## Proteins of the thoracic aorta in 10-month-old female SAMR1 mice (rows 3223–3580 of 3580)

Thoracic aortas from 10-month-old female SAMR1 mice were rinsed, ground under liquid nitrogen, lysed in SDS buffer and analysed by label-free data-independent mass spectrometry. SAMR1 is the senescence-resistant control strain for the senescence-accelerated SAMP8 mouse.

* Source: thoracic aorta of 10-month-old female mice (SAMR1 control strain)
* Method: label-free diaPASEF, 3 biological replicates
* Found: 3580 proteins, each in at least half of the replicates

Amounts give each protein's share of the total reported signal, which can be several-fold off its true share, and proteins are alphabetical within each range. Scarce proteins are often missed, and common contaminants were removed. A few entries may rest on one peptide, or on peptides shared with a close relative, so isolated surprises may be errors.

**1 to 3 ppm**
gene,name
Abca8b,ABC-type organic anion transporter ABCA8B
Ablim3,Actin-binding LIM protein 3
Actn3,Alpha-actinin-3
Ada,Adenosine deaminase
Adss1,Adenylosuccinate synthetase isozyme 1
Afap1,Actin filament-associated protein 1
Aimp2,Aminoacyl tRNA synthase complex-interacting multifunctional protein 2
Akt1s1,Proline-rich AKT1 substrate 1
Aldh1a2,Retinal dehydrogenase 2
Aldh1b1,"Aldehyde dehydrogenase X, mitochondrial"
Aldh8a1,2-aminomuconic semialdehyde dehydrogenase
Alox15,Polyunsaturated fatty acid lipoxygenase ALOX15
Apobec2,C->U-editing enzyme APOBEC-2
Arf2,ADP-ribosylation factor 2
Arhgap35,Rho GTPase-activating protein 35
Arih2,E3 ubiquitin-protein ligase ARIH2
Arsa,Arylsulfatase A
Asap1,"Arf-GAP with SH3 domain, ANK repeat and PH domain-containing protein 1"
Ate1,Arginyl-tRNA--protein transferase 1
Atxn2,Ataxin-2
Bdh1,"D-beta-hydroxybutyrate dehydrogenase, mitochondrial"
Bpnt2,"Golgi-resident adenosine 3',5'-bisphosphate 3'-phosphatase"
C2,Complement C2
C9,Complement component C9
Cadm4,Cell adhesion molecule 4
Camp,Cathelicidin antimicrobial peptide
Cand2,Cullin-associated NEDD8-dissociated protein 2
Casp8,Caspase-8
Ccdc134,Coiled-coil domain-containing protein 134
Ccdc25,Coiled-coil domain-containing protein 25
Ccdc51,Mitochondrial potassium channel
Ccdc93,Coiled-coil domain-containing protein 93
Cd163,Scavenger receptor cysteine-rich type 1 protein M130
Cd209b,CD209 antigen-like protein B
Cenpx,Centromere protein X
Ces3a,Carboxylesterase 3A
Chl1,Neural cell adhesion molecule L1-like protein
Ckmt1,"Creatine kinase U-type, mitochondrial"
Cmas,N-acylneuraminate cytidylyltransferase
Cnot10,CCR4-NOT transcription complex subunit 10
Cntn1,Contactin-1
Col19a1,Collagen alpha-1(XIX) chain
Col5a2,Collagen alpha-2(V) chain
Commd9,COMM domain-containing protein 9
Cops7b,COP9 signalosome complex subunit 7b
Coro7,Coronin-7
Cpne2,Copine-2
Creb1,Cyclic AMP-responsive element-binding protein 1
Csrp3,Cysteine and glycine-rich protein 3
Ctsl,Procathepsin L
Cul4a,Cullin-4A
Cyp27a1,"Sterol 26-hydroxylase, mitochondrial"
Cyp2d10,Cytochrome P450 2D10
Cyp2d26,Cytochrome P450 2D26
Cyp3a41a,Cytochrome P450 3A41
Dazap1,DAZ-associated protein 1
Ddx47,Probable ATP-dependent RNA helicase DDX47
Dera,Deoxyribose-phosphate aldolase
Dis3,Exosome complex exonuclease RRP44
Dmgdh,"Dimethylglycine dehydrogenase, mitochondrial"
Dnajb5,DnaJ homolog subfamily B member 5
Dph7,Diphthine methyltransferase
Dpyd,Dihydropyrimidine dehydrogenase [NADP(+)]
Dpysl5,Dihydropyrimidinase-related protein 5
Dus3l,tRNA-dihydrouridine(47) synthase [NAD(P)(+)]-like
Egfbp2/Klk1b26,Epidermal growth factor-binding protein type B
Elp1,Elongator complex protein 1
Emilin2,EMILIN-2
Engase,Cytosolic endo-beta-N-acetylglucosaminidase
Enpp6,Glycerophosphocholine cholinephosphodiesterase ENPP6
Eny2,Transcription and mRNA export factor ENY2
Epb41l3,Band 4.1-like protein 3
Erbin,Erbin
Erlec1,Endoplasmic reticulum lectin 1
Eva1c,Protein eva-1 homolog C
F11r,Junctional adhesion molecule A
F5,Coagulation factor V
Fabp7,"Fatty acid-binding protein, brain"
Fads3,Fatty acid desaturase 3
Fam98a,Protein FAM98A
Fbxo7,F-box only protein 7
Fhod1,FH1/FH2 domain-containing protein 1
Flad1,FAD synthase
Ftcd,Formimidoyltransferase-cyclodeaminase
Fuca1,Tissue alpha-L-fucosidase
Fyb1,FYN-binding protein 1
Gak,Cyclin-G-associated kinase
Galnt1,Polypeptide N-acetylgalactosaminyltransferase 1
Galnt16,Polypeptide N-acetylgalactosaminyltransferase 16
Gap43,Neuromodulin
Gfpt1,Glutamine--fructose-6-phosphate aminotransferase [isomerizing] 1
Gfus,GDP-L-fucose synthase
Gga1,ADP-ribosylation factor-binding protein GGA1
Ggps1,Geranylgeranyl pyrophosphate synthase
Glyat,Glycine N-acyltransferase
Glyr1,Cytokine-like nuclear factor N-PAC
Gopc,Golgi-associated PDZ and coiled-coil motif-containing protein
Gp5,Platelet glycoprotein V
Gpt2,Alanine aminotransferase 2
Gusb,Beta-glucuronidase
Haao,"3-hydroxyanthranilate 3,4-dioxygenase"
Hacd3,Very-long-chain (3R)-3-hydroxyacyl-CoA dehydratase 3
Hace1,E3 ubiquitin-protein ligase HACE1
Hal,Histidine ammonia-lyase
Hccs,Holocytochrome c-type synthase
Herc4,Probable E3 ubiquitin-protein ligase HERC4
Hikeshi,Protein Hikeshi
Hpd,4-hydroxyphenylpyruvate dioxygenase
Hspb2,Heat shock protein beta-2
Hypk,Huntingtin-interacting protein K
Igkv9-120,Immunoglobulin kappa chain variable 9-120
Impa2,Inositol monophosphatase 2
Ipo4,Importin-4
Isg20,Interferon-stimulated gene 20 kDa protein
Itga2,Integrin alpha-2
Itgam,Integrin alpha-M
Itpk1,Inositol-tetrakisphosphate 1-kinase
Jup,Junction plakoglobin
Kalrn,Kalirin
Kcnmb1,Calcium-activated potassium channel subunit beta-1
Kctd19,BTB/POZ domain-containing protein KCTD19
Kif13a,Kinesin-like protein KIF13A
Kirrel1,Kin of IRRE-like protein 1
Klhl21,Kelch-like protein 21
Klhl41,Kelch-like protein 41
Klk1b1,Kallikrein 1-related peptidase b1
Klk1b16,Kallikrein 1-related peptidase b16
Klk1b27,Kallikrein 1-related peptidase b27
Krt18,"Keratin, type I cytoskeletal 18"
Lactb,"Serine beta-lactamase-like protein LACTB, mitochondrial"
Ldlrap1,Low density lipoprotein receptor adapter protein 1
Lgals12,Galectin-12
Lgmn,Legumain
Lipt1,"Lipoyl amidotransferase LIPT1, mitochondrial"
Lman2l,VIP36-like protein
Lonp2,"Lon protease homolog 2, peroxisomal"
Loxl3,Lysyl oxidase homolog 3
Lsp1,Lymphocyte-specific protein 1
Ltf,Lactotransferrin
Magoh/Magohb,Protein mago nashi homolog
Map2,Microtubule-associated protein 2
Map2k7,Dual specificity mitogen-activated protein kinase kinase 7
Map4k5,Mitogen-activated protein kinase kinase kinase kinase 5
Marcksl1,MARCKS-related protein
Mat1a,S-adenosylmethionine synthase isoform type-1
Mfap1a/Mfap1b,Microfibrillar-associated protein 1A
Micu3,"Calcium uptake protein 3, mitochondrial"
Mif4gd,MIF4G domain-containing protein
Mlf2,Myeloid leukemia factor 2
Mon2,Protein MON2 homolog
Mpp7,MAGUK p55 subfamily member 7
Mrc2,C-type mannose receptor 2
Mrpl14,Large ribosomal subunit protein uL14m
Mybpc3,"Myosin-binding protein C, cardiac-type"
Myom1,Myomesin-1
Myot,Myotilin
Myoz1,Myozenin-1
Ngp,Neutrophilic granule protein
Nipsnap1,Protein NipSnap homolog 1
Nop58,Nucleolar protein 58
Nos3,Nitric oxide synthase 3
Nox4,NADPH oxidase 4
Npr3,Atrial natriuretic peptide receptor 3
Nrbp1,Nuclear receptor-binding protein
Nub1,NEDD8 ultimate buster 1
Nubpl,Iron-sulfur cluster transfer protein NUBPL
Nudt4,Diphosphoinositol polyphosphate phosphohydrolase 2
Nudt7,Peroxisomal coenzyme A diphosphatase NUDT7
Osbpl11/Osbpl10,Oxysterol-binding protein-related protein 11
Osbpl5,Oxysterol-binding protein-related protein 5
Oxr1,Oxidation resistance protein 1
Pah,Phenylalanine-4-hydroxylase
Paox,Peroxisomal N(1)-acetyl-spermine/spermidine oxidase
Pbrm1,Protein polybromo-1
Pcbd1,Pterin-4-alpha-carbinolamine dehydratase
Pcsk1n,ProSAAS
Pcyt2,Ethanolamine-phosphate cytidylyltransferase
Pde4dip,Myomegalin
Pdgfra,Platelet-derived growth factor receptor alpha
Pdpk1,3-phosphoinositide-dependent protein kinase 1
Pdpr,"Pyruvate dehydrogenase phosphatase regulatory subunit, mitochondrial"
Pdzd11,PDZ domain-containing protein 11
Pex3,Peroxisomal biogenesis factor 3
Pgm2l1,"Glucose 1,6-bisphosphate synthase"
Phkb,Phosphorylase b kinase regulatory subunit beta
Pi4k2a,Phosphatidylinositol 4-kinase type 2-alpha
Pih1d1,PIH1 domain-containing protein 1
Pik3r4,Phosphoinositide 3-kinase regulatory subunit 4
Pkd2,Polycystin-2
Pkp4,Plakophilin-4
Plcg2,"1-phosphatidylinositol 4,5-bisphosphate phosphodiesterase gamma-2"
Pm20d2,Xaa-Arg dipeptidase
Pml,Protein PML
Pnkp,Bifunctional polynucleotide phosphatase/kinase
Pnpla2,Patatin-like phospholipase domain-containing protein 2
Ppl,Periplakin
Ppp2r1b,Serine/threonine-protein phosphatase 2A 65 kDa regulatory subunit A beta isoform
Proz,Vitamin K-dependent protein Z
Prss23,Serine protease 23
Prx,Periaxin
Psat1,Phosphoserine aminotransferase
Ptcd3,Small ribosomal subunit protein mS39
Pter,N-acetyltaurine hydrolase
Ptpn1,Tyrosine-protein phosphatase non-receptor type 1
Ptprj,Receptor-type tyrosine-protein phosphatase eta
Ptprm,Receptor-type tyrosine-protein phosphatase mu
Ptprs,Receptor-type tyrosine-protein phosphatase S
Rab11a,Ras-related protein Rab-11A
Rab3d,Ras-related protein Rab-3D
Rab3gap1,Rab3 GTPase-activating protein catalytic subunit
Rab3gap2,Rab3 GTPase-activating protein non-catalytic subunit
Ralbp1,RalA-binding protein 1
Rasgrp2,RAS guanyl-releasing protein 2
Rasl12,Ras-like protein family member 12
Relch,RAB11-binding protein RELCH
Rftn2,Raftlin-2
Rhd,Blood group Rh(D) polypeptide
Rnase4,Ribonuclease 4
Rnmt,mRNA cap guanine-N(7) methyltransferase
Rpl37a,Large ribosomal subunit protein eL43
Rptor,Regulatory-associated protein of mTOR
Rsl1d1,Ribosomal L1 domain-containing protein 1
S100a8,Protein S100-A8
S100a9,Protein S100-A9
Saa4,Serum amyloid A-4 protein
Sdf4,45 kDa calcium-binding protein
Sec24a,Protein transport protein Sec24A
Sec63,Translocation protein SEC63 homolog
Seh1l,Nucleoporin SEH1
Selenom,Selenoprotein M
Septin3,Neuronal-specific septin-3
Serpina3g,Serine protease inhibitor A3G
Sestd1,SEC14 domain and spectrin repeat-containing protein 1
Setd3,Actin-histidine N-methyltransferase
Sh3bgrl2,SH3 domain-binding glutamic acid-rich-like protein 2
Sigirr,Single Ig IL-1-related receptor
Sin3a,Paired amphipathic helix protein Sin3a
Slc27a2,Long-chain fatty acid transport protein 2
Slc30a1,Proton-coupled zinc antiporter SLC30A1
Slc8a1,Sodium/calcium exchanger 1
Slc9a1,Sodium/hydrogen exchanger 1
Slirp,"SRA stem-loop-interacting RNA-binding protein, mitochondrial"
Smpdl3a,Cyclic GMP-AMP phosphodiesterase SMPDL3A
Snap25,Synaptosomal-associated protein 25
Sp100,Nuclear autoantigen Sp-100
Sphk2,Sphingosine kinase 2
Srsf6,Serine/arginine-rich splicing factor 6
Stam2,Signal transducing adapter molecule 2
Stxbp2,Syntaxin-binding protein 2
Supt5h,Transcription elongation factor SPT5
Surf4,Surfeit locus protein 4
Svs4,Seminal vesicle secretory protein 4
Synrg,Synergin gamma
Szrd1,SUZ RNA-binding domain-containing
Tbc1d5,TBC1 domain family member 5
Tbl1xr1,F-box-like/WD repeat-containing protein TBL1XR1
Tbxas1,Thromboxane-A synthase
Tceal3,Transcription elongation factor A protein-like 3
Th,Tyrosine 3-monooxygenase
Tial1,Nucleolysin TIAR
Timm10b,Mitochondrial import inner membrane translocase subunit Tim10 B
Timp2,Metalloproteinase inhibitor 2
Tnpo2,Transportin-2
Tom1l1,TOM1-like protein 1
Tomm20,Mitochondrial import receptor subunit TOM20 homolog
Tor1aip2,Torsin-1A-interacting protein 2
Tspo,Translocator protein
Tstd3,Thiosulfate sulfurtransferase/rhodanese-like domain-containing protein 3
Ttc28,Tetratricopeptide repeat protein 28
Ttc38,Tetratricopeptide repeat protein 38
Tuba8,Tubulin alpha-8 chain
Uap1,UDP-N-acetylhexosamine pyrophosphorylase
Uba3,NEDD8-activating enzyme E1 catalytic subunit
Ube2r2,Ubiquitin-conjugating enzyme E2 R2
Ube4a,Ubiquitin conjugation factor E4 A
Upf2,Regulator of nonsense transcripts 2
Uroc1,Urocanate hydratase
Usp46/Usp12,Ubiquitin carboxyl-terminal hydrolase 46
Vps16,Vacuolar protein sorting-associated protein 16 homolog
Vps33a,Vacuolar protein sorting-associated protein 33A
Wars2,"Tryptophan--tRNA ligase, mitochondrial"
Washc5,WASH complex subunit 5
Wdr47,WD repeat-containing protein 47
Yy1,Transcriptional repressor protein YY1
Zpr1,Zinc finger protein ZPR1

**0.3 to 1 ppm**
symbol,name
Aarsd1,Alanyl-tRNA editing protein Aarsd1
Amdhd2,N-acetylglucosamine-6-phosphate deacetylase
Asns,Asparagine synthetase [glutamine-hydrolyzing]
Aven,Cell death regulator Aven
Babam1,BRISC and BRCA1-A complex member 1
Bcr,Breakpoint cluster region protein
Bzw2,eIF5-mimic protein 1
C8b,Complement component C8 beta chain
C8g,Complement component C8 gamma chain
Cdc42bpg,Serine/threonine-protein kinase MRCK gamma
Chtop,Chromatin target of PRMT1 protein
Copz2,Coatomer subunit zeta-2
Ctc1,CST complex subunit CTC1
Cth,Cystathionine gamma-lyase
Ctps2,CTP synthase 2
Ctrb1,Chymotrypsinogen B
Cyp2c29,Cytochrome P450 2C29
Cyp2c40,Cytochrome P450 2C40
Cyp2c70,Cytochrome P450 2C70
Dnajb1,DnaJ homolog subfamily B member 1
Dtd2,D-aminoacyl-tRNA deacylase 2
Ear2/Ear1,Eosinophil cationic protein 2
Fam114a2,Protein FAM114A2
Gale,UDP-glucose 4-epimerase
Gas7,Growth arrest-specific protein 7
Gp6,Platelet glycoprotein VI
Hdac6,Protein deacetylase HDAC6
Hddc2,5'-deoxynucleotidase HDDC2
Hgd,"Homogentisate 1,2-dioxygenase"
Ik,Protein Red
Jpt1,Jupiter microtubule associated homolog 1
Klk1b22,Kallikrein 1-related peptidase b22
Klk1b9,Kallikrein 1-related peptidase b9
Kpna6,Importin subunit alpha-7
Krtcap2,Dolichyl-diphosphooligosaccharide--protein glycosyltransferase subunit KCP2
Mad2l1,Mitotic spindle assembly checkpoint protein MAD2A
Mapk8ip3,C-Jun-amino-terminal kinase-interacting protein 3
Mmrn1,Multimerin-1
Mospd2,Motile sperm domain-containing protein 2
Mttp,Microsomal triglyceride transfer protein large subunit
Mup18/Mup6/Mup11/…,Major urinary protein 18
Mup2,Major urinary protein 2
Myom3,Myomesin-3
Myoz2,Myozenin-2
Obscn,Obscurin
P01675,Ig kappa chain V-VI region XRPC 44
Pithd1,PITH domain-containing protein 1
Prkca,Protein kinase C alpha type
Prmt3,Protein arginine N-methyltransferase 3
Ptpn6,Tyrosine-protein phosphatase non-receptor type 6
Qprt,Nicotinate-nucleotide pyrophosphorylase [carboxylating]
Rgs10,Regulator of G-protein signaling 10
Ric8a,Chaperone Ric-8A
Ryr1,Ryanodine receptor 1
Ryr2,Ryanodine receptor 2
Sephs2,"Selenide, water dikinase 2"
Speg,Striated muscle-specific serine/threonine-protein kinase
Stambp,STAM-binding protein
Stx16,Syntaxin-16
Suco,SUN domain-containing ossification factor
Sult2a1,Sulfotransferase 2A1
Svs3a,Seminal vesicle secretory protein 3A
Svs5,Seminal vesicle secretory protein 5
Svs6,Seminal vesicle secretory protein 6
Tmcc3,Transmembrane and coiled-coil domain protein 3
Tprg1l,Tumor protein p63-regulated gene 1-like protein
Trappc9,Trafficking protein particle complex subunit 9
Txlna,Alpha-taxilin
Uevld,Ubiquitin-conjugating enzyme E2 variant 3
Ugt1a1,UDP-glucuronosyltransferase 1A1
Umps,Uridine 5'-monophosphate synthase
Washc2,WASH complex subunit 2
Zhx3,Zinc fingers and homeoboxes protein 3